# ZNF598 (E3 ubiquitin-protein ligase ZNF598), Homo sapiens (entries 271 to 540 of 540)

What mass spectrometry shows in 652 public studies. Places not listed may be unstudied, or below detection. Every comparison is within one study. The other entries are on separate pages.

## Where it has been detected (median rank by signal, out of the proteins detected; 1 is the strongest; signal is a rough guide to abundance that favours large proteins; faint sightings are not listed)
cardiac organoids  #2400 of 3700 (1 study)
pericytes (Homo sapiens with Human immunodeficiency virus 1 with Severe acute respiratory syndrome coronavirus 2)  #3200 of 6500 (1 study)
MRC-5 cells  #2300 of 3500 (1 study)
MOLT-16 cells  #2300 of 3400 (1 study)
KURAMOCHI cells  #2800 of 5100 (1 study)
MUTZ-3 cells  #2500 of 4200 (1 study)
cortical organoids  #3100 of 6100 (1 study)
IGROV1 cells  #2800 of 5200 (1 study)
PNT1A cells  #2900 of 5300 (1 study)
valve interstitial cells  #3500 of 7600 (1 study)
pericytes  #3200 of 6500 (1 study)
A549 cells (Homo sapiens with Influenza A virus)  #3700 of 8600 (3 studies, 1900 to 3700)
HepG2 cells  #3400 of 7400 (14 studies, middle half 3100 to 3900)
iPSC-derived neurons  #3400 of 7500 (4 studies, 3100 to 4600)
exocrine pancreas  #3000 of 5800 (2 studies, 3000 to 3100)
iPSC-derived astrocytes  #3300 of 6900 (2 studies)
DU145 cells  #3200 of 6200 (2 studies, 3100 to 3200)
P12-ICHIKAWA cells  #2300 of 3300 (1 study)
endothelial cells  #2600 of 4300 (1 study)
ARPE-19 cells  #3300 of 6600 (2 studies, 3100 to 3400)
pericytes (Homo sapiens with Severe acute respiratory syndrome coronavirus 2)  #3200 of 6500 (1 study)
luminal progenitor cells  #3100 of 5800 (1 study)
Panc 10.05 cells  #3000 of 5500 (1 study)
AMO-1 cells  #3000 of 5300 (1 study)
neurons  #3100 of 5800 (1 study)
BLM cells  #3600 of 7700 (1 study)
SK-OV-3 cells  #2700 of 4400 (2 studies, 2100 to 3300)
iPSC-derived neuronal cells  #3600 of 7600 (1 study)
MEG-01 cells  #3500 of 7300 (2 studies, 2900 to 4100)
OVCAR-8 cells  #3300 of 6300 (2 studies, 2800 to 3800)
MFM223 and MDA-MB-231 cells  #3400 of 6900 (1 study)
esophagus  #3200 of 5900 (2 studies, 3000 to 3300)
SW480 and SW620 cells  #2500 of 3700 (1 study)
BeWo b30 cells  #2600 of 4000 (1 study)
TT cells  #3700 of 8100 (1 study)
22Rv1 cells  #3200 of 6000 (5 studies, 530 to 3400)
T47D cells  #3100 of 5700 (4 studies, 2300 to 4100)
Caco-2 cells  #3400 of 6800 (3 studies, 3300 to 4300)
jejunal enteroids  #3400 of 6700 (1 study)
SEM cells  #3800 of 8100 (1 study)
H460 cells  #3400 of 6500 (1 study)
umbilical vein endothelial cells  #3200 of 5900 (3 studies, 1900 to 3700)
double-positive cells  #3200 of 5800 (1 study)
HMy2.C1R cells  #3700 of 7700 (1 study)
mature monocyte-derived dendritic cells  #2600 of 3800 (1 study)
HPNE cells  #3000 of 4900 (1 study)
LX-2 cells  #3600 of 7300 (2 studies, 3500 to 3800)
BT-474 cells  #3200 of 5800 (4 studies, 1800 to 4300)
451Lu cells  #2700 of 4000 (1 study)
prostate cancer cells  #3900 of 8400 (2 studies, 2900 to 4900)
colon goblet cells  #3500 of 6800 (1 study)
mature monocyte-derived dendritic cells (Homo sapiens with human herpesvirus 1)  #2600 of 3800 (1 study)
Kasumi-1 cells  #2900 of 4500 (3 studies, 2700 to 2900)
HCT116 cells  #3500 of 6700 (17 studies, middle half 2800 to 3700)
liver  #3600 of 6900 (2 studies, 2800 to 4400)
Huh7 cells (Homo sapiens with SARS coronavirus)  #3500 of 6500 (1 study)
Huh7 cells (Homo sapiens with Severe acute respiratory syndrome coronavirus 2)  #3700 of 7600 (1 study)
iPSC-derived endothelial cells  #3500 of 6700 (1 study)
U251 cells  #3500 of 6600 (2 studies, 3500 to 3600)
organotypic epidermis  #3500 of 6700 (1 study)
HK-2 cells (Homo sapiens with Severe acute respiratory syndrome coronavirus 2)  #2800 of 4300 (1 study)
hepatocytes  #3100 of 5100 (1 study)
neural stem cells  #4000 of 8400 (2 studies, 3900 to 4100)
COR-L24 cells  #4000 of 8500 (1 study)
OV81.2 cells  #3700 of 7200 (1 study)
HBEC3-KT cells  #3000 of 4600 (1 study)
THP-1 macrophages  #3300 of 5500 (5 studies, 1800 to 3800)
dermal fibroblasts  #3400 of 6100 (4 studies, 1000 to 4400)
lung  #4100 of 8800 (1 study)
RPTEC/TERT1 cells  #2800 of 4000 (1 study)
mobilized peripheral blood CD34+ cells  #4000 of 8300 (1 study)
induced hepatocytes  #3400 of 5900 (1 study)
HCT-15 cells  #3400 of 5900 (2 studies, 2500 to 4300)
HT-29 cells  #4000 of 8300 (4 studies, 2100 to 4200)
NT2-D1 cells  #3100 of 4800 (1 study)
pleura  #3300 of 5500 (1 study)
glioma stem cells  #4100 of 8500 (2 studies, 3500 to 4700)
bone marrow mesenchymal stromal cells  #3400 of 5800 (1 study)
brain microvascular endothelial cells  #3300 of 5300 (3 studies, 2700 to 3300)
aortic smooth muscle cells  #3200 of 5300 (1 study)
kidney  #3600 of 6400 (1 study)
SKOV3-IP1 cells  #3600 of 6300 (1 study)
low-grade serous ovarian carcinoma cell lines  #3300 of 5500 (1 study)
cultured adipocytes  #3500 of 6000 (1 study)
HEL cells  #3400 of 5500 (1 study)
iPSC-derived cardiomyocyte differentiation culture  #3000 of 4400 (1 study)
HaCaT cells (Homo sapiens with Human alphaherpesvirus 1)  #3500 of 5800 (1 study)
A549 cells (Homo sapiens with Influenza B virus)  #3300 of 5300 (1 study)
LPS141 cells  #3700 of 6600 (1 study)
bladder cancer cell lines  #3200 of 4900 (1 study)
THP-1 macrophages (Homo sapiens with Vaccinia virus)  #3900 of 7200 (1 study)
A431 cells  #4100 of 8000 (2 studies, 3600 to 4500)
NCI-H2030 cells  #3600 of 6200 (1 study)
lung adenocarcinoma cells  #3800 of 7100 (2 studies, 1700 to 6000)
iPSC-derived neural cells  #4200 of 8300 (1 study)
head and neck squamous cell carcinoma tumor  #4400 of 9200 (1 study)
CaOV3 cells  #3300 of 5000 (1 study)
pancreas  #3700 of 6400 (2 studies, 3500 to 3900)
synovial membrane  #3900 of 7000 (1 study)
enteroids  #3700 of 6300 (1 study)
HFF-1 cells  #3900 of 7200 (2 studies, 3400 to 4400)
intestinal epithelial cell monolayers  #3500 of 5500 (1 study)
143B cells  #3100 of 4500 (1 study)
iPSC-derived microglia  #3800 of 6700 (2 studies, 3200 to 4500)
induced neurons  #4100 of 7600 (3 studies, 3100 to 4300)
leukemic stem/progenitor cells  #4200 of 7800 (1 study)
EGI-1 cells  #3600 of 5800 (1 study)
NCI-H1975 cells  #4200 of 7900 (1 study)
monocyte-derived macrophages  #3800 of 6300 (2 studies, 3200 to 4500)
choroid plexus organoids  #3900 of 6300 (1 study)
breast  #3900 of 6600 (2 studies, 2900 to 5000)
patient-derived tumoroids  #4000 of 6600 (1 study)
HFF-1 cells (Homo sapiens with Human betaherpesvirus 5)  #3500 of 5100 (1 study)
pancreatic islets  #3700 of 5800 (2 studies, 3200 to 4300)
UM-UC-3 cells  #3500 of 5200 (1 study)
exocrine pancreas parenchyma  #3800 of 5900 (1 study)
synovial fibroblasts  #3800 of 6000 (1 study)
tumor  #3900 of 6200 (1 study)
Ewing sarcoma xenograft tumors (Homo sapiens with Mus musculus)  #3700 of 5600 (1 study)
ovarian tumor  #4500 of 8100 (2 studies)
pluripotent stem cells  #3800 of 5600 (1 study)
medulloblastoma  #4400 of 7700 (2 studies, 4000 to 4800)
iPSC-derived midbrain progenitor cells  #4100 of 6700 (1 study)
iPSC-derived astrocytes (Homo sapiens with JC polyomavirus)  #4400 of 7600 (1 study)
A549-ACE2 cells (Homo sapiens with Severe acute respiratory syndrome-related coronavirus)  #3800 of 5700 (1 study)
neural progenitor cells  #4400 of 7300 (3 studies, 3500 to 4500)
prefrontal cortex  #4700 of 8500 (1 study)
retinal pigment epithelium  #4300 of 7100 (1 study)
skin tumor  #4100 of 6500 (1 study)
peripheral blood leukemia cells  #3900 of 5700 (2 studies, 3800 to 4000)
NCI-H292 cells  #4000 of 6000 (1 study)
soleus muscle  #4000 of 5800 (1 study)
colon cancer cells  #4100 of 6100 (1 study)
OV231 cells  #4500 of 7200 (1 study)
medulloblastoma tumor  #4900 of 8300 (1 study)
liver metastasis  #4500 of 7000 (1 study)
skin organoid epidermis  #4600 of 7100 (1 study)
placenta barrier model  #4600 of 7000 (1 study)
mammary xenograft tumor (Homo sapiens with Mus musculus)  #5000 of 8100 (1 study)
NCI-H660 cells  #5600 of 9500 (1 study)
colorectal tumor  #5900 of 10000 (1 study)
IMR-90 cells  #5100 of 7500 (1 study)
iPSC-derived dopaminergic neurons  #5700 of 8800 (1 study)
iPSC-derived macrophages  #6000 of 9100 (1 study)

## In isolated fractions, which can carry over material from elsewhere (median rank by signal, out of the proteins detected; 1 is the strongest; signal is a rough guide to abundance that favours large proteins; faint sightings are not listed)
HEK293F cells, sucrose cushion pellet  #470 of 2000 (1 study)
fibroblasts, organelles (Homo sapiens with Murine respirovirus)  #990 of 6700 (1 study)
K562 cells, NP-40-soluble fraction  #920 of 5400 (1 study)
fibroblasts, organelles  #1100 of 6700 (1 study)
HEK293T cells, microsomes  #1000 of 5600 (1 study)

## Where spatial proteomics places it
nucleus (UniProt gives cytoplasm and cytosol)  U2OS cells, NCI-H1568 cells, NCI-H1975 cells, NCI-H2009 cells, THP-1 cells
nucleosol (UniProt gives cytoplasm and cytosol)  HCC827 cells, NCI-H322 cells

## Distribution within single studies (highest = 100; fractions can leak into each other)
autonomic ganglia cancer cell lines 100, haematopoietic and lymphoid cancer cell lines 68, pleura cancer cell lines 68, large intestine cancer cell lines 59, down to endometrium cancer cell lines 43
RKO cells 100, induced pluripotent stem cells 63, HT-29 cells 53
MM6 cells 100, UT-7 cells 92, KG-1a cells 91, SD-1 cells 87, down to Kasumi-1 cells 40
SU.86.86 cells 100, KYSE-270 cells 75, TT cells 48, COR-L24 cells 44
HUVEC 100, iPSC-derived endothelial cells 68, induced pluripotent stem cells 39
HuH-1 cells 100, HLF cells 99, PH5CH hepatocytes 97, HLE cells 88, down to HuH-6 cells 46
AsPC-1 cells 100, SW1990 cells 93, PANC-1 cells 92, MIA PaCa-2 cells 77, down to HPAC cells 19
PH5CM-LTb1 cells 100, PH5CH-LTm cells 95, HuH-1 cells 95, HLF cells 92, down to Huh-6 cells 43
NIH:OVCAR-3 cells 100, A2780 cells 83, ES-2 cells 79, JHOC-5 cells 64, down to OVSAHO cells 25
fractions of neural stem cells: nucleus 100, whole 42, cytosol 37
fractions of HEK293T cells: whole 100, microsomes 64, REEP5-positive ER membrane vesicles 42
fractions of HEK293T cells: whole 100, microsomes 62, SEC61b-positive ER membrane vesicles 28

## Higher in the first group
EBV infection (2 days) vs uninfected [primary B cells isolated from human peripheral blood and cultured]: 1.9x (n=3)
EBV infection (4 days) vs uninfected [primary B cells isolated from human peripheral blood and cultured]: 2.2x (n=3)
EBV infection (7 days) vs uninfected [primary B cells isolated from human peripheral blood and cultured]: 1.9x (n=3)
EBV infection (14 days) vs uninfected [primary B cells isolated from human peripheral blood and cultured]: 1.9x (n=3)
EBV infection (28 days) vs uninfected [primary B cells isolated from human peripheral blood and cultured]: 1.9x (n=3)
orthochromatic stage vs polychromatophilic stage [FACS-sorted erythroid cells from in vitro differentiation of human CD34+ hematopoietic stem and progenitor cells]: 2.6x (n=4)
HCMV infection (72 h) vs mock, in ZAP knockout cells [human HFF-1 foreskin fibroblasts]: 1.6x (n=4)
lesional psoriasis skin vs healthy control skin [laser-microdissected inner epidermis (excluding stratum corneum) of human skin biopsies]: 2.5x (n=8)
lung tumor vs normal tumor-adjacent tissue [lung tissue of non-small cell lung cancer patients]: 1.5x (n=25)
signet ring carcinoma cells vs non-cancerous epithelial cells [laser-microdissected cells from formalin-fixed prostate tissue of a patient with signet ring cell carcinoma]: 2.2x (n=3)
STAU1 knockdown vs control [human RD embryonal rhabdomyosarcoma cells]: 1.5x (n=3)
500 nM decitabine vs untreated [human SKOV3-IP1 ovarian cancer cells]: 1.6x (n=3)
chronic vs acute stimulation at day 6 [in vitro stimulated primary human T cells]: 1.7x (n=3)
chronic vs acute stimulation at day 8 [in vitro stimulated primary human T cells]: 1.6x (n=3)
10 µM ALGERNON (72 h) vs untreated [human U251 glioblastoma cells]: 1.5x (n=3)
etoposide-resistant WERI-ETOR vs parental WERI-RB1 [human WERI-RB1 retinoblastoma cells]: 1.8x (n=5)

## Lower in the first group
PeS-9 (4 µM, 48 h) vs DMSO vehicle [human 22Rv1 prostate cancer cells]: 1.6x (n=3)
dexamethasone (1 µM, 48 h) vs untreated [human A549 lung adenocarcinoma cells]: 1.7x (n=4)
BT-549 triple-negative breast cancer cells vs non-tumorigenic MCF-10A cells [human BT-549 breast cancer cells vs human MCF-10A breast epithelial cells]: 2.5x (n=9)
doxycycline-induced EWSR1-FLI1 knockdown vs untreated [human CHLA-10 Ewing sarcoma cells with doxycycline-inducible EWSR1-FLI1 shRNA]: 1.6x (n=3)
cortical organoids (BrainPhys medium) vs undifferentiated iPSCs [10-week cortical organoids differentiated from human induced pluripotent stem cells vs human induced pluripotent stem cells (UCLiOO017-A-1 line)]: 2.7x (n=3)
embryoid bodies vs iPSCs [embryoid bodies differentiated from human hi12 iPSCs vs human hi12 induced pluripotent stem cells]: 1.3x (n=3)
gefitinib-resistant HCC827/GR vs parental HCC827 [human HCC827 lung adenocarcinoma cells]: 1.8x (n=3)
chronic heat stress 39 °C for 4 days vs 37 °C, Hsp90α knockout [human HEK293T cells]: 1.6x (n=3)
chronic heat stress 39 °C for 4 days vs 37 °C, Hsp90β knockout [human HEK293T cells]: 1.6x (n=3)
AIFM1 knockout vs wild type [AIFM1 complex size-exclusion fractions (100-200 kDa) of lysates from human HEK293T cells]: quantified only in Wild type (n=4)
cysteine-free medium vs complete medium (24 h) [human HEK293T cells]: 1.9x (n=4)
venetoclax-azacitidine resistant subline vs parental [human HL-60 acute myeloid leukemia cells]: 1.9x (n=4)
miR-940 overexpression vs control pre-miR transfection [human HT-1080 fibrosarcoma cells]: 7.9x (n=4)
day 4 vs day 0 of neuronal differentiation [H9 human embryonic stem cells differentiating into induced neurons by NGN2 induction]: 1.5x (n=2)
day 6 vs day 0 of neuronal differentiation [H9 human embryonic stem cells differentiating into induced neurons by NGN2 induction]: 1.7x (n=2)
day 8 vs day 0 of neuronal differentiation [H9 human embryonic stem cells differentiating into induced neurons by NGN2 induction]: 2.2x (n=2)
day 10 vs day 0 of neuronal differentiation [H9 human embryonic stem cells differentiating into induced neurons by NGN2 induction]: 2.2x (n=2)
day 12 vs day 0 of neuronal differentiation [H9 human embryonic stem cells differentiating into induced neurons by NGN2 induction]: 1.9x (n=2)
day 7 of neuronal induction vs undifferentiated iPSCs [human iPSC-derived cells carrying doxycycline-inducible NGN2, cultured feeder-free]: 1.7x (n=3)
day 14 of neuronal induction vs undifferentiated iPSCs [human iPSC-derived cells carrying doxycycline-inducible NGN2, cultured feeder-free]: 1.9x (n=3)
day 60 vs day 5 of maturation, cTnC D65A mutant [human iPSC-derived cardiomyocytes]: quantified only in D65A day 5 (n=3)
day 7 of neuronal differentiation vs undifferentiated iPSCs [human KOLF2.1J iPSCs differentiated into neurons in culture]: 1.8x (n=5)
day 10 of neuronal differentiation vs undifferentiated iPSCs [human KOLF2.1J iPSCs differentiated into neurons in culture]: 2.1x (n=5)
day 14 of neuronal differentiation vs undifferentiated iPSCs [human KOLF2.1J iPSCs differentiated into neurons in culture]: 2.9x (n=5)
day 21 of neuronal differentiation vs undifferentiated iPSCs [human KOLF2.1J iPSCs differentiated into neurons in culture]: 2.8x (n=5)
day 28 of neuronal differentiation vs undifferentiated iPSCs [human KOLF2.1J iPSCs differentiated into neurons in culture]: 2.7x (n=5)
day 1 vs day 0 of doxycycline-induced NGN3 differentiation [human NGN3-inducible iPSC-derived neurons (NGN3m line) differentiated in culture]: 2.2x (n=3)
apical-out suspension culture vs Matrigel culture, both in differentiation medium for 6 days [human jejunal enteroids derived from adult stem cells]: 4.4x (n=4)
PMA vs untreated, in SNORD127-inactivated cells [human K562 cells with SNORD127 gene inactivated]: 1.6x (n=3)
day 15 of differentiation vs day 0, wild type [human LUHMES cells differentiated towards neurons in culture]: 3.5x (n=3)
co-culture with neural progenitor cells vs spheroids alone [human MCF-7 breast cancer cells FACS-sorted from 3D spheroids]: 1.9x (n=4)
cisplatin-resistant vs cisplatin-sensitive [human MDA-MB-231 triple-negative breast cancer cells]: 1.9x (n=3)
MDA-MB-231 triple-negative breast cancer cells vs non-tumorigenic MCF-10A cells [human MDA-MB-231 breast cancer cells vs human MCF-10A breast epithelial cells]: 2.4x (n=9)
doxycycline-induced EWSR1-FLI1 knockdown vs untreated [human MHH-ES-1 Ewing sarcoma cells with doxycycline-inducible EWSR1-FLI1 shRNA]: 1.6x (n=3)
day 10 vs day 1 of differentiation, with IGF1 [primary human myotubes differentiated in culture from skeletal muscle myoblasts in serum-free medium]: 2x (n=4)
day 3 vs day 0 of neuronal induction, 2D culture [human ReNcell neural stem cells differentiated into neurons]: 1.8x (n=2)
day 8 vs day 0 of neuronal induction, 2D culture [human ReNcell neural stem cells differentiated into neurons]: 2.1x (n=2)
day 18 vs day 0 of neuronal induction, 2D culture [human ReNcell neural stem cells differentiated into neurons]: 2.1x (n=2)
day 3 vs day 0 of neuronal induction, 3D culture [human ReNcell neural stem cells differentiated into neurons]: 1.6x (n=2); this study has 2 more such comparisons
differentiated vs undifferentiated, wild type [human SH-SY5Y neuroblastoma cells]: 1.5x (n=3)
FT671 vs DMSO, undifferentiated [human SH-SY5Y neuroblastoma cells]: 1.7x (n=3)
retinoic acid then retinoic acid plus TPA in 3% FBS for 6 days vs undifferentiated [human SH-SY5Y neuroblastoma cells]: 1.8x (n=3)
differentiation for 10 days vs undifferentiated, wild type [human SH-SY5Y neuroblastoma cells]: 1.5x (n=3)
H2O2 (60 min) vs untreated [chromatin fraction of human U2OS cells]: 1.5x (n=4)

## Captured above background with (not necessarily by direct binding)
Nsp1 pull-down vs control pull-down [affinity purifications from human cells expressing SARS-CoV-2 Nsp1]: quantified only in Nsp1 (n=3)
FLAG-TurboID-UPF1 vs FLAG-TurboID alone, in wild-type cells [streptavidin pull-downs of biotinylated proteins from human Flp-In T-REx 293 cells expressing FLAG-TurboID constructs]: quantified only in UPF1 WT (n=3)
BirA-ADAR1 p150 vs BirA-GFP, untreated [BioID proximity-labeling pull-downs from human Flp-In T-REx 293 cells]: quantified only in p150 untreated (n=3)
BirA-ADAR1 p150 vs BirA-GFP, both interferon alpha 2a treated [BioID proximity-labeling pull-downs from human Flp-In T-REx 293 cells]: quantified only in p150 IFN (n=3)
BirA-ADAR1 p150 vs BirA-GFP, both poly(I:C) treated [BioID proximity-labeling pull-downs from human Flp-In T-REx 293 cells]: 2.4x (n=3)
RNA1.2 sense probe vs antisense probe [lncRNA RAP-MS pull-downs from human foreskin fibroblasts lytically infected with HCMV Toledo]: quantified only in RNA1.2 sense (n=2)
RNA4.9 sense probe vs antisense probe [lncRNA RAP-MS pull-downs from human foreskin fibroblasts lytically infected with HCMV Toledo]: quantified only in RNA4.9 sense (n=2)
BirA*-FLAG-HDLBP induced (doxycycline) vs uninduced, both with biotin [streptavidin pull-downs of biotinylated proteins from human HEK293 Flp-In T-REx cells carrying BirA*-FLAG-HDLBP]: quantified only in HDLBP BioID (n=2)
SH-SZT2 pull-down (starved) vs SH-GFP pull-down [anti-Strep pull-downs from human HEK293 Flp-In T-REx cells inducibly expressing SH-tagged bait]: 15x (n=6)
TurboID-RNF10 (24 h) pull-down vs TurboID-eGFP (6 h induction) pull-down [streptavidin pull-downs of biotinylated proteins from human HEK293 Flp-In cells expressing TurboID-RNF10 vs streptavidin pull-downs of biotinylated proteins from human HEK293 Flp-In cells expressing TurboID-eGFP]: 2.5x (n=3)
FLAG-SCRIB pull-down vs control pull-down [anti-FLAG pull-downs from human HEK293T cells]: 87x (n=9)
BirA-SMN vs BirA alone [streptavidin pull-downs of biotinylated proteins from human HEK293T cells expressing BirA fusions]: 4.5x (n=3)
APEX2-SEC16A vs APEX2 alone, in TECPR2 mutant cells [human 293T cells expressing APEX2 alone or APEX2-tagged ER exit site components]: 2x (n=4)
TRMT112-BirA* pull-down vs BirA* alone [BioID streptavidin pull-downs from human HEK293T cells]: 2.6x (n=5)
ALMS1-sfGFP pull-down vs untagged control pull-down [anti-GFP pull-downs from human HEK293T cells]: 2.4x (n=7)
BioID2-LRRK2 pull-down vs BioID2 tag alone [BioID2 streptavidin pull-downs from human HEK293T cells]: 18x (n=9)
FLAG-STREP-Elongin-C/MYC-Elongin-B pull-down vs FLAG-STREP empty vector pull-down [anti-FLAG/STREP affinity purifications from human HEK293T cells]: quantified only in Elongin-C bait (n=3)
GFP-WDFY2 pull-down vs GFP alone [GFP-Trap pull-downs from human hTERT-RPE1 cells stably expressing GFP-WDFY2 vs GFP-Trap pull-downs from human hTERT-RPE1 cells stably expressing GFP]: quantified only in GFP-WDFY2 (n=3)
UltraID-MALT1 wild type vs UltraID-P2A-MALT1 control [streptavidin pull-downs of biotin-labelled proteins from MALT1-knockout Jurkat cells reconstituted with UltraID constructs]: quantified only in UltraID-MALT1 wt (n=3)
AS25 monobody pull-down vs HA4 Y87A control monobody pull-down [streptavidin pull-downs with biotinylated monobodies from human K562 cell lysate]: 5.5x (n=3)
BirA-KINDLIN3 vs wild type, both with biotin [streptavidin pull-downs from human NB4 promyelocytic leukemia cells differentiated with ATRA for 7 days]: 11x (n=3)
APEX2-CCNF biotinylation with biotin-phenol vs without biotin-phenol [streptavidin pull-downs from human SH-SY5Y cells stably expressing myc-APEX2-CCNF]: quantified only in with biotin-phenol (n=3)
RNF4-TULIP2 pull-down vs RNF4-TULIP2-ΔGG pull-down [Ni-NTA pull-downs of RNF4-TULIP2 constructs from human U2OS cells]: quantified only in RNF4-TULIP2 (n=2)
YFP-PML pull-down vs wild-type control pull-down, both treated with 1 uM arsenic for 2 h [anti-GFP nanobody pull-downs from nuclear extracts of human U2OS cells]: quantified only in YFP-PML arsenic (n=4)

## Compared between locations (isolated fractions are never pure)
HCT116 vs HCT15 cells, both with BSA vehicle [Homo sapiens]: 2x lower (n=6)
microsomes vs cell lysate [human HEK293T cells expressing cleavable epitope-tagged REEP5]: 1.6x lower (n=3)
microsomes vs cell lysate [human HEK293T cells expressing cleavable epitope-tagged SEC61b]: 1.5x lower (n=3)
HepG2 cells vs PH5CH hepatocytes [Homo sapiens]: 1.7x lower (n=3)
HUVECs vs iPSCs [Homo sapiens]: 2.5x higher (n=3)
hiPS cells vs HEK293 cells, both carrying inducible KRAB-dCas9 [Homo sapiens]: 3.9x lower (n=3)
100,000 g pellet vs 10,000 g pellet [extracellular vesicles from conditioned medium of human Jurkat cells]: 3x lower (n=3)
KURAMOCHI vs OVSAHO cells [Homo sapiens]: 2.4x higher (n=6)
KURAMOCHI vs NIHOVCAR3 cells [Homo sapiens]: 1.6x lower (n=6)
nucleus vs whole cell input [human neural stem cells]: 2.2x higher (n=4)
nucleus vs cytosol [human neural stem cells]: 2.5x higher (n=4)
islets vs exocrine tissue, non-pregnant [Homo sapiens]: 1.6x lower (n=6)
RKO cells vs iPSCs [Homo sapiens]: 1.6x higher (n=3)

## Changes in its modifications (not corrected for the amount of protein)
K238 ubiquitination (GlyGly-Lys) (Q86UK7): SARS-CoV-2 infection (24 h) vs mock [human A549-ACE2 cells]: 2.2x higher (n=4)
K263 ubiquitination (GlyGly-Lys) (Q86UK7): SARS-CoV-2 infection (24 h) vs mock [human A549-ACE2 cells]: 2.1x higher (n=4)
S364 phosphorylation (Q86UK7): vvDD-IL2 vaccinia virus infection vs mock [human PANC-1 pancreatic carcinoma cells]: 3x higher (n=4)
S437 phosphorylation (Q86UK7): 30 min anti-IgM stimulation vs unstimulated, both with DMSO solvent [human BL-2 Burkitt lymphoma cells]: 1.7x higher (n=2)
S437 phosphorylation (Q86UK7): 10% serum (10 min) vs untreated [human BT-474 cells]: 2.3x higher (n=4)
S437 phosphorylation (Q86UK7): bFGF (50 ng/ml, 5 min) vs PBS, both with Prostetin pretreatment [human D425 medulloblastoma cells]: 1.4x higher (n=3)
S437 phosphorylation (Q86UK7): 10% serum (10 min) vs untreated [human ML-1 cells]: 2.1x higher (n=4)
S437 phosphorylation (Q86UK7): trametinib (1 µM, 2 h) vs DMSO [human WM239a melanoma cells stably expressing BRAF V600E]: 6.9x lower (n=4)
S479 phosphorylation (Q86UK7): 30 min anti-IgM stimulation vs unstimulated, both with DMSO solvent [human BL-2 Burkitt lymphoma cells]: 1.6x higher (n=2)
Y306 phosphorylation (Q86UK7): 30 min anti-IgM stimulation vs unstimulated, both with DMSO solvent [human BL-2 Burkitt lymphoma cells]: 2x higher (n=2)